# Escherichia coli pepT (Peptidase T)

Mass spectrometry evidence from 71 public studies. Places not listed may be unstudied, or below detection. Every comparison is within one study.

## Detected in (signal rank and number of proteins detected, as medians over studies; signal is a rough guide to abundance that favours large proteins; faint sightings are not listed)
cultured cells (Escherichia coli with Escherichia phage hildybeyeler)	#470 of 2400 (1 study)
bdelloplasts (Escherichia coli with Bdellovibrio bacteriovorus)	#260 of 670 (1 study)
cultured cells (Escherichia coli with Eggerthella lenta)	#370 of 1300 (1 study)
cultured cells	#470 of 1700 (58 studies, middle half 330 to 660)
biofilm	#520 of 2100 (2 studies, 360 to 680)
adhered cells	#370 of 1000 (1 study)
cultured cells (Escherichia coli with Escherichia virus T7)	#860 of 2700 (1 study)
SNU-C5 cells (Homo sapiens with Escherichia coli)	#5200 of 9100 (1 study)

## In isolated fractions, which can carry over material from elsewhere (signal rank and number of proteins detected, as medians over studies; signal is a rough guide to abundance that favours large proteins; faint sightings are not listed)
cultured cells, insoluble fraction	#100 of 440 (1 study)
cultured cells, soluble high molecular weight fraction	#230 of 1800 (1 study)
cultured cells, ribosomes	#170 of 660 (1 study)
cultured cells, Tris-soluble fraction	#210 of 830 (1 study)
cultured cells, inclusion bodies	#270 of 1100 (1 study)
cultured cells, soluble fraction	#480 of 2100 (1 study)

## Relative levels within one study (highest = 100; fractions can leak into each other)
fractions of cultured cells: Tris-soluble fraction 100, Tris/Triton X-100-soluble fraction 3

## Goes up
early stationary phase vs exponential phase [Escherichia coli K-12 DH5α cells grown in M9LB medium]: 1.9x (n=3)
early stationary phase vs exponential phase [OOPS interphase (protein-RNA adducts) from UV-cross-linked Escherichia coli K-12 DH5α cells grown in M9LB medium]: 1.8x (n=3)
evolved clones after 18 rounds of adaptive evolution vs starting unevolved strain [engineered fermentation-deficient Escherichia coli CM15 strain expressing the rBOX fatty-alcohol pathway, grown on glucose in M9 medium]: 3.1x (n=3)
0.05 mM IPTG vs no IPTG, phaB plasmid [engineered E. coli strain MX203 cultures]: 1.5x (n=3)
EPEC-0 infection (2 h) vs uninfected [human SNU-C5 colorectal cancer cells]: 2.8x (n=2)
EPEC-1 infection (2 h) vs uninfected [human SNU-C5 colorectal cancer cells]: 11x (n=2)
EPEC-2 infection (2 h) vs uninfected [human SNU-C5 colorectal cancer cells]: 10x (n=2)
EPEC-1 TirAA infection (2 h) vs uninfected [human SNU-C5 colorectal cancer cells]: 14x (n=2)

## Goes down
CP4-57 prophage deletion vs wild type, both with pMW118 vector [Escherichia coli BW25113 cultures carrying the pMW118 vector]: 1.9x (n=3)
editing-deficient IleRS vs wild-type IleRS, both with clpB deletion and valine added [Escherichia coli K-12 cells]: 1.7x (n=4)
valine added vs no addition, editing-deficient IleRS [Escherichia coli K-12 cells]: 1.6x (n=4)
aerobic vs anaerobic growth, wild type [uropathogenic Escherichia coli CFT073 cells grown in MOPS glucose minimal medium]: 3.6x (n=3)
aerobic vs anaerobic growth, wild type [Escherichia coli K-12 MG1655 cells grown in MOPS glucose minimal medium]: 5.3x (n=3)
90 min outgrowth vs stationary phase (0 min) [Escherichia coli K-12 cells growing in LB]: 1.5x (n=2)
sdsR deletion vs wild type [Escherichia coli K-12 MG1655 cells grown in Gutnick minimal medium and nitrogen-starved for 24 h]: 1.3x (n=3)
hfq deletion vs wild type [Escherichia coli K-12 MG1655 cells grown in Gutnick minimal medium and nitrogen-starved for 24 h]: 1.8x (n=3)
nitroxoline-resistant mutant M10 vs wild type [Escherichia coli ATCC 25922 grown to early stationary phase in Mueller-Hinton broth]: 1.7x (n=4)
lon E240K suppressor vs rnpA49 parent, both at 30 C [Escherichia coli K-12 MG1655 cultures]: 1.4x (n=2)
lon E240K suppressor vs rnpA49 parent, both at 40 C [Escherichia coli K-12 MG1655 cultures]: 1.3x (n=2)
5x rnpA49 amplification vs rnpA49 parent, both at 40 C [Escherichia coli K-12 MG1655 cultures]: 1.4x (n=2)
recA deletion vs wild type, both treated with ciprofloxacin [Escherichia coli ATCC 25922 cultures in LB medium]: 1.9x (n=6)
recA deletion vs wild type, both treated with ciprofloxacin [Escherichia coli clinical isolate FI14 cultures in LB medium]: 3.1x (n=6)
2,2'-dipyridyl (iron chelation) vs no chelator, in tusA deletion [Escherichia coli BW25113 cells grown anaerobically in LB with nitrate]: 1.7x (n=3)
evolved K4Me2 vs K4e parental strain, during mevalonate production [engineered formatotrophic Escherichia coli K4 strains carrying the mevalonate pathway plasmid]: 2.3x (n=4)
glucose plus casamino acids vs glucose only, wild type [Escherichia coli BW25113 cells grown in M9 minimal medium]: 1.5x (n=3)
glucose plus casamino acids vs glucose only, argR deletion [Escherichia coli BW25113 cells grown in M9 minimal medium]: 1.7x (n=3)
glucose plus casamino acids vs glucose only, strain LY177 [Escherichia coli cells grown in M9 minimal medium]: 2.4x (n=3)

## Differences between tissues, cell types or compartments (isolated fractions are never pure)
Tris/Triton X-100-soluble fraction vs Tris-soluble fraction [Escherichia coli K-12 MG1655 cells grown in LB to early stationary phase]: 25x lower (n=3)
outer membrane vesicles vs parent whole bacteria [Escherichia coli cultured cells]: 94x lower (n=3)